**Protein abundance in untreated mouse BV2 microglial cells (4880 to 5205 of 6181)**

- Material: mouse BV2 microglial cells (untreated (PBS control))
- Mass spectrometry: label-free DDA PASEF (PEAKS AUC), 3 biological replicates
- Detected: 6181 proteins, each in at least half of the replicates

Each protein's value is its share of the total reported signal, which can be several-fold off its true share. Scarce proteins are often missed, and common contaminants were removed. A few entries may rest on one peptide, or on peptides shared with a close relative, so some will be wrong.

gene,protein,share (ppm)
Ppfibp2,Liprin-beta-2,10
Lrch1,Leucine-rich repeat and calponin homology domain-containing protein 1,10
Jagn1,Protein jagunal homolog 1,10
Pard6b,Partitioning defective 6 homolog beta,9.9
Pex12,Peroxisome assembly protein 12,9.9
Nsun4,,9.9
Gpkow,G-patch domain and KOW motifs-containing protein,9.8
Eral1,"GTPase Era, mitochondrial",9.8
Bpnt2,"Golgi-resident adenosine 3',5'-bisphosphate 3'-phosphatase",9.8
H2ac11,Histone H2A type 1-G,9.8
Rac3,Ras-related C3 botulinum toxin substrate 3,9.8
Adat1,tRNA-specific adenosine deaminase 1,9.8
Lemd2,LEM domain-containing protein 2,9.8
Arsg,Arylsulfatase G,9.8
Oasl2,2'-5'-oligoadenylate synthase-like protein 2,9.8
Pi4k2a,Phosphatidylinositol 4-kinase type 2-alpha,9.8
Rere,Arginine-glutamic acid dipeptide repeats protein,9.8
Phrf1,PHD and RING finger domain-containing protein 1,9.8
Cdc27,Cell division cycle protein 27 homolog,9.8
Sh3bp1,SH3 domain-binding protein 1,9.8
Tap2,Antigen peptide transporter 2,9.7
S100a6,Protein S100-A6,9.7
Ndufaf3,NADH dehydrogenase [ubiquinone] 1 alpha subcomplex assembly factor 3,9.7
Mcm8,DNA helicase MCM8,9.7
Kctd10,BTB/POZ domain-containing adapter for CUL3-mediated RhoA degradation protein 3,9.7
Znf436,Zinc finger protein 436,9.7
Traf6,TNF receptor-associated factor 6,9.7
Wnk2,Serine/threonine-protein kinase WNK2,9.7
Ndufb11,"NADH dehydrogenase [ubiquinone] 1 beta subcomplex subunit 11, mitochondrial",9.7
Pithd1,PITH domain-containing protein 1,9.6
Ghitm,Growth hormone-inducible transmembrane protein,9.6
Klc2,Kinesin light chain 2,9.6
Ube2j2,Ubiquitin-conjugating enzyme E2 J2,9.6
Rmi1,RecQ-mediated genome instability protein 1,9.6
Prex1,"Phosphatidylinositol 3,4,5-trisphosphate-dependent Rac exchanger 1 protein",9.6
Anapc4,Anaphase-promoting complex subunit 4,9.5
Ing1,Inhibitor of growth protein 1,9.5
Chmp3,Charged multivesicular body protein 3,9.5
Nckipsd,NCK-interacting protein with SH3 domain,9.5
Dpysl3,Dihydropyrimidinase-related protein 3,9.5
Slc30a1,Proton-coupled zinc antiporter SLC30A1,9.5
Nme3,Nucleoside diphosphate kinase 3,9.5
Znf431,Zinc finger protein 431,9.5
Vps37b,Vacuolar protein sorting-associated protein 37B,9.5
Washc3,WASH complex subunit 3,9.5
Plgrkt,Plasminogen receptor (KT),9.5
Neil1,Endonuclease 8-like 1,9.5
Meaf6,Chromatin modification-related protein MEAF6,9.5
Gapdhs,"Glyceraldehyde-3-phosphate dehydrogenase, testis-specific",9.5
Lrrc14,Leucine-rich repeat-containing protein 14,9.5
Stn1,CST complex subunit STN1,9.5
Apoo,MICOS complex subunit Mic26,9.5
Hdac3,Histone deacetylase 3,9.4
Lat2,Linker for activation of T-cells family member 2,9.4
Fanci,Fanconi anemia group I protein homolog,9.4
Ttl,Tubulin--tyrosine ligase,9.4
Hsd17b11,Estradiol 17-beta-dehydrogenase 11,9.4
Rnf181,E3 ubiquitin-protein ligase RNF181,9.4
Gpaa1,GPI-anchor transamidase component GPAA1,9.4
Znrf2,E3 ubiquitin-protein ligase ZNRF2,9.4
Mt-Cyb,Cytochrome b,9.4
Ftl1,Ferritin light chain 1,9.4
Apex2,DNA-(apurinic or apyrimidinic site) endonuclease 2,9.4
Dusp11,RNA/RNP complex-1-interacting phosphatase,9.4
Psmc3ip,Homologous-pairing protein 2 homolog,9.4
Samd1,Sterile alpha motif domain-containing protein 1,9.3
Ccdc134,Coiled-coil domain-containing protein 134,9.3
Ankrd39,Ankyrin repeat domain-containing protein 39,9.3
Hdac6,Protein deacetylase HDAC6,9.3
Kdm6a,Lysine-specific demethylase 6A,9.3
Ndufa2,NADH dehydrogenase [ubiquinone] 1 alpha subcomplex subunit 2,9.3
Clk3,Dual specificity protein kinase CLK3,9.2
Samd7,Sterile alpha motif domain-containing protein 7,9.2
Sec61a2,Protein transport protein Sec61 subunit alpha isoform 2,9.2
Pdzd8,PDZ domain-containing protein 8,9.2
Cap2,Adenylyl cyclase-associated protein 2,9.2
Ctu1,Cytoplasmic tRNA 2-thiolation protein 1,9.2
Prkar2b,cAMP-dependent protein kinase type II-beta regulatory subunit,9.2
Taf8,Transcription initiation factor TFIID subunit 8,9.2
Ercc2,General transcription and DNA repair factor IIH helicase subunit XPD,9.2
Haus3,HAUS augmin-like complex subunit 3,9.2
Ddhd2,Triacylglycerol hydrolase DDHD2,9.2
Polr3gl,DNA-directed RNA polymerase III subunit RPC7-like,9.2
Oxsm,"3-oxoacyl-[acyl-carrier-protein] synthase, mitochondrial",9.2
Ccl2,C-C motif chemokine 2,9.1
Ttc4,Tetratricopeptide repeat protein 4,9.1
Zfand2b,AN1-type zinc finger protein 2B,9.1
Tgs1,Trimethylguanosine synthase,9.1
Specc1l,Cytospin-A,9.1
Lpcat3,Lysophospholipid acyltransferase 5,9.1
Rap2c,Ras-related protein Rap-2c,9.1
Acad10,Acyl-CoA dehydrogenase family member 10,9.1
Alg2,"Alpha-1,3/1,6-mannosyltransferase ALG2",9.1
Tjap1,Tight junction-associated protein 1,9.1
Tox,Thymocyte selection-associated high mobility group box protein TOX,9.1
Slc7a2,Cationic amino acid transporter 2,9.1
Rab23,Ras-related protein Rab-23,9
Rabggtb,Geranylgeranyl transferase type-2 subunit beta,9
Usp1,Ubiquitin carboxyl-terminal hydrolase 1,9
Cdkal1,Threonylcarbamoyladenosine tRNA methylthiotransferase,9
Pwwp3a,PWWP domain-containing DNA repair factor 3A,9
Pml,Protein PML,9
Brca1,Breast cancer type 1 susceptibility protein homolog,9
Ppfia2,Liprin-alpha-2,9
Mapkap1,Target of rapamycin complex 2 subunit MAPKAP1,9
Sh3gl2,Endophilin-A1,9
Aldh1a1,Aldehyde dehydrogenase 1A1,8.9
Mpi,Mannose-6-phosphate isomerase,8.9
Ddx3y,ATP-dependent RNA helicase DDX3Y,8.9
Phf1,PHD finger protein 1,8.9
Cisd3,"CDGSH iron-sulfur domain-containing protein 3, mitochondrial",8.9
Bmpr2,Bone morphogenetic protein receptor type-2,8.9
Tecpr1,Tectonin beta-propeller repeat-containing protein 1,8.9
Lrrc1,Leucine-rich repeat-containing protein 1,8.9
Adam15,Disintegrin and metalloproteinase domain-containing protein 15,8.9
Morf4l2,Mortality factor 4-like protein 2,8.9
Dnajc15,DnaJ homolog subfamily C member 15,8.9
Epdr1,Mammalian ependymin-related protein 1,8.9
Aldh7a1,Alpha-aminoadipic semialdehyde dehydrogenase,8.9
Zfp36,mRNA decay activator protein ZFP36,8.9
Lmf1,Lipase maturation factor 1,8.9
Arfgap3,ADP-ribosylation factor GTPase-activating protein 3,8.9
Msl1,Male-specific lethal 1 homolog,8.8
Ptpra,Receptor-type tyrosine-protein phosphatase alpha,8.8
Tmbim1,Protein lifeguard 3,8.8
Ndufa11,NADH dehydrogenase [ubiquinone] 1 alpha subcomplex subunit 11,8.8
Nudt3,Diphosphoinositol polyphosphate phosphohydrolase 1,8.8
Zscan26,Zinc finger and SCAN domain-containing protein 26,8.8
Tmem208,Transmembrane protein 208,8.7
Cmpk2,"UMP-CMP kinase 2, mitochondrial",8.7
Cnot4,CCR4-NOT transcription complex subunit 4,8.7
Dpagt1,UDP-N-acetylglucosamine--dolichyl-phosphate N-acetylglucosaminephosphotransferase,8.7
Foxred1,FAD-dependent oxidoreductase domain-containing protein 1,8.7
E2f4,Transcription factor E2F4,8.7
Trim26,Tripartite motif-containing protein 26,8.6
Usp45,Ubiquitin carboxyl-terminal hydrolase 45,8.6
Pank1,Pantothenate kinase 1,8.6
Bnip3,BCL2/adenovirus E1B 19 kDa protein-interacting protein 3,8.6
Rufy3,Protein RUFY3,8.6
Commd2,COMM domain-containing protein 2,8.6
Zfpl1,Zinc finger protein-like 1,8.6
Trank1,TPR and ankyrin repeat-containing protein 1,8.6
Ca12,Carbonic anhydrase 12,8.6
Ppfia3,Liprin-alpha-3,8.6
Fgd4,"FYVE, RhoGEF and PH domain-containing protein 4",8.6
Tubgcp6,Gamma-tubulin complex component 6,8.5
Rad1,Cell cycle checkpoint protein RAD1,8.5
Ccdc18,Coiled-coil domain-containing protein 18,8.5
Aurkaip1,Small ribosomal subunit protein mS38,8.5
Ggact,Gamma-glutamylaminecyclotransferase,8.5
Nhlrc3,NHL repeat-containing protein 3,8.5
Rab11fip5,Rab11 family-interacting protein 5,8.5
Txnl4a,Thioredoxin-like protein 4A,8.5
Znf385a,Zinc finger protein 385A,8.5
Chka,Choline kinase alpha,8.5
Snx17,Sorting nexin-17,8.4
Osbpl10,Oxysterol-binding protein-related protein 10,8.4
Snip1,Smad nuclear-interacting protein 1,8.4
Mplkip,M-phase-specific PLK1-interacting protein,8.4
Rsrc1,Serine/Arginine-related protein 53,8.4
Tprkb,EKC/KEOPS complex subunit Tprkb,8.4
Nxn,Nucleoredoxin,8.4
Pde4dip,Myomegalin,8.4
Stk38l,Serine/threonine-protein kinase 38-like,8.4
Serhl,Serine hydrolase-like protein,8.4
Sepsecs,O-phosphoseryl-tRNA(Sec) selenium transferase,8.4
Rnf185,E3 ubiquitin-protein ligase RNF185,8.4
Kdm3a,Lysine-specific demethylase 3A,8.4
Hrob,Homologous recombination OB-fold protein,8.3
Sav1,Protein salvador homolog 1,8.3
Sin3b,Paired amphipathic helix protein Sin3b,8.3
Clcc1,Chloride channel CLIC-like protein 1,8.3
Trappc4,Trafficking protein particle complex subunit 4,8.3
Slc39a8,Metal cation symporter ZIP8,8.2
Trmo,tRNA (adenine(37)-N6)-methyltransferase,8.2
Rbm45,RNA-binding protein 45,8.2
Zbed3,Zinc finger BED domain-containing protein 3,8.2
Mcrs1,Microspherule protein 1,8.2
Ppp1r12b,Protein phosphatase 1 regulatory subunit 12B,8.1
Rasa2,Ras GTPase-activating protein 2,8.1
Trim56,E3 ubiquitin-protein ligase TRIM56,8.1
Gstm6,Glutathione S-transferase Mu 6,8.1
Mtfp1,Mitochondrial fission process protein 1,8.1
Zcchc17,Zinc finger CCHC domain-containing protein 17,8.1
Reps1,RalBP1-associated Eps domain-containing protein 1,8.1
Nol12,Nucleolar protein 12,8.1
Myo5b,Unconventional myosin-Vb,8.1
Ccdc61,Centrosomal protein CCDC61,8.1
Kcnab1,Voltage-gated potassium channel subunit beta-1,8.1
Dpp7,Dipeptidyl peptidase 2,8.1
Ahcyl2,Putative adenosylhomocysteinase 3,8.1
Tet3,Methylcytosine dioxygenase TET3,8
Fam135a,Protein FAM135A,8
Chmp2a,Charged multivesicular body protein 2a,8
Psmd10,26S proteasome non-ATPase regulatory subunit 10,8
Cuta,Protein CutA,8
Dhdh,"Trans-1,2-dihydrobenzene-1,2-diol dehydrogenase",8
Sar1a,Small COPII coat GTPase SAR1A,8
Dym,Dymeclin,8
Snrnp27,U4/U6.U5 small nuclear ribonucleoprotein 27 kDa protein,8
Shfl,Shiftless antiviral inhibitor of ribosomal frameshifting protein homolog,8
Twnk,Twinkle mtDNA helicase,8
Zfp91,E3 ubiquitin-protein ligase ZFP91,8
Hdhd5,Haloacid dehalogenase-like hydrolase domain-containing 5,8
Mad2l1bp,MAD2L1-binding protein,7.9
Tnfaip8l2,Tumor necrosis factor alpha-induced protein 8-like protein 2,7.9
Ube2fb,NEDD8-conjugating enzyme UBE2F-B,7.9
Hmbox1,Homeobox-containing protein 1,7.9
Rbm43,RNA-binding protein 43,7.9
Map3k4,Mitogen-activated protein kinase kinase kinase 4,7.9
Spata1,Spermatogenesis-associated protein 1,7.9
Arr3,Arrestin-C,7.9
Ndufs5,NADH dehydrogenase [ubiquinone] iron-sulfur protein 5,7.8
Nuak2,NUAK family SNF1-like kinase 2,7.8
Ttll4,Tubulin monoglutamylase TTLL4,7.8
Snx16,Sorting nexin-16,7.8
Ankrd13a,Ankyrin repeat domain-containing protein 13A,7.8
Mtfr1l,Mitochondrial fission regulator 1-like,7.8
Atg3,Ubiquitin-like-conjugating enzyme ATG3,7.8
Man2c1,Alpha-mannosidase 2C1,7.8
Foxp4,Forkhead box protein P4,7.8
Tbc1d1,TBC1 domain family member 1,7.8
Baz2a,Bromodomain adjacent to zinc finger domain protein 2A,7.8
Ggnbp2,Gametogenetin-binding protein 2,7.8
Gpat4,Glycerol-3-phosphate acyltransferase 4,7.8
Dhrs3,Short-chain dehydrogenase/reductase 3,7.7
Herc2,E3 ubiquitin-protein ligase HERC2,7.7
Tut7,Terminal uridylyltransferase 7,7.7
Klhl13,Kelch-like protein 13,7.7
Pus3,tRNA pseudouridine(38/39) synthase,7.7
Creg1,Protein CREG1,7.7
Dnajc1,DnaJ homolog subfamily C member 1,7.6
Msh3,DNA mismatch repair protein Msh3,7.6
Cpne6,Copine-6,7.6
Ints8,Integrator complex subunit 8,7.6
Cbr4,3-oxoacyl-[acyl-carrier-protein] reductase,7.6
Stambp,STAM-binding protein,7.6
Slc44a2,Choline transporter-like protein 2,7.6
Meis1,Homeobox protein Meis1,7.6
Cfap298,Cilia- and flagella-associated protein 298,7.6
Hdac10,Polyamine deacetylase HDAC10,7.6
Ssna1,Microtubule nucleation factor SSNA1,7.5
Ufm1,Ubiquitin-fold modifier 1,7.5
Slc11a1,Natural resistance-associated macrophage protein 1,7.5
Tbc1d10a,TBC1 domain family member 10A,7.5
Wbp2,WW domain-binding protein 2,7.5
Ttf1,Transcription termination factor 1,7.5
Kcnn4,Intermediate conductance calcium-activated potassium channel protein 4,7.5
Med6,Mediator of RNA polymerase II transcription subunit 6,7.5
Lamc3,Laminin subunit gamma-3,7.5
Smg5,Nonsense-mediated mRNA decay factor SMG5,7.5
DSCC1,Sister chromatid cohesion protein DCC1,7.5
Pik3r5,Phosphoinositide 3-kinase regulatory subunit 5,7.5
Cln3,Battenin,7.5
Dpy19l1,Protein C-mannosyl-transferase DPY19L1,7.5
Ampd3,AMP deaminase 3,7.5
Mtmr12,Myotubularin-related protein 12,7.4
Fbxo11,F-box only protein 11,7.4
Rnf168,E3 ubiquitin-protein ligase RNF168,7.4
Gpr107,Protein GPR107,7.4
Ska1,SKA complex subunit 1,7.4
Lipg,Endothelial lipase,7.4
Cebpg,CCAAT/enhancer-binding protein gamma,7.4
Itm2c,Integral membrane protein 2C,7.4
Plscr1,Phospholipid scramblase 1,7.4
Itprip,"Inositol 1,4,5-trisphosphate receptor-interacting protein",7.4
Bmp2k,BMP-2-inducible protein kinase,7.4
Galns,N-acetylgalactosamine-6-sulfatase,7.4
Tab1,TGF-beta-activated kinase 1 and MAP3K7-binding protein 1,7.4
Kiaa2013,Uncharacterized protein KIAA2013,7.4
Pnisr,Arginine/serine-rich protein PNISR,7.4
Atf1,Cyclic AMP-dependent transcription factor ATF-1,7.4
Tbc1d17,TBC1 domain family member 17,7.4
Zfp809,Zinc finger protein 809,7.4
Vps37c,Vacuolar protein sorting-associated protein 37C,7.3
Ascc1,Activating signal cointegrator 1 complex subunit 1,7.3
Camsap2,Calmodulin-regulated spectrin-associated protein 2,7.3
Lrp1,Prolow-density lipoprotein receptor-related protein 1,7.3
Med13,Mediator of RNA polymerase II transcription subunit 13,7.3
Armh3,Armadillo-like helical domain-containing protein 3,7.3
Slc25a20,Mitochondrial carnitine/acylcarnitine carrier protein,7.3
Spty2d1,Protein SPT2 homolog,7.3
Erbb3,Receptor tyrosine-protein kinase erbB-3,7.3
Syne2,Nesprin-2,7.3
Rangrf,Ran guanine nucleotide release factor,7.3
Rbpjl,Recombining binding protein suppressor of hairless-like protein,7.3
Tlr7,Toll-like receptor 7,7.3
Polr1h,DNA-directed RNA polymerase I subunit RPA12,7.3
Chuk,Inhibitor of nuclear factor kappa-B kinase subunit alpha,7.3
Triap1,TP53-regulated inhibitor of apoptosis 1,7.3
Rad21l1,Double-strand-break repair protein rad21-like protein 1,7.2
Sorl1,Sortilin-related receptor,7.2
Aldh4a1,"Delta-1-pyrroline-5-carboxylate dehydrogenase, mitochondrial",7.2
Znf143,Zinc finger protein 143,7.2
Coq4,"Ubiquinone biosynthesis protein COQ4 homolog, mitochondrial",7.2
Parp16,Protein mono-ADP-ribosyltransferase PARP16,7.2
Ggta1,"N-acetyllactosaminide alpha-1,3-galactosyltransferase",7.2
Slc7a8,Large neutral amino acids transporter small subunit 2,7.2
Mtrr,Methionine synthase reductase,7.2
Flrt2,Leucine-rich repeat transmembrane protein FLRT2,7.2
Nek4,Serine/threonine-protein kinase Nek4,7.1
Akt2,RAC-beta serine/threonine-protein kinase,7.1
Eef1akmt2,EEF1A lysine methyltransferase 2,7.1
Snx15,Sorting nexin-15,7.1
Trim24,Transcription intermediary factor 1-alpha,7.1
Per1,Period circadian protein homolog 1,7.1
Rps6ka4,Ribosomal protein S6 kinase alpha-4,7.1
Chtf8,Chromosome transmission fidelity protein 8 homolog,7.1
Dhdds,Dehydrodolichyl diphosphate synthase complex subunit Dhdds,7.1
Naga,Alpha-N-acetylgalactosaminidase,7
Bicra,BRD4-interacting chromatin-remodeling complex-associated protein,7
Pex1,Peroxisomal ATPase PEX1,7
Abcg1,ATP-binding cassette sub-family G member 1,7
Cic,Protein capicua homolog,7
Mfn2,Mitofusin-2,7
Dhx34,Probable ATP-dependent RNA helicase DHX34,7
Ntaq1,Protein N-terminal glutamine amidohydrolase,7
Mcub,"Calcium uniporter regulatory subunit MCUb, mitochondrial",7
Dnajc24,DnaJ homolog subfamily C member 24,7
Gopc,Golgi-associated PDZ and coiled-coil motif-containing protein,7
Atp5f1e,"ATP synthase F(1) complex subunit epsilon, mitochondrial",7
Lnx2,Ligand of Numb protein X 2,7
Cnnm3,Metal transporter CNNM3,7
Tubb4a,Tubulin beta-4A chain,7
Axin1,Axin-1,7
Bcorl1,BCL-6 corepressor-like protein 1,7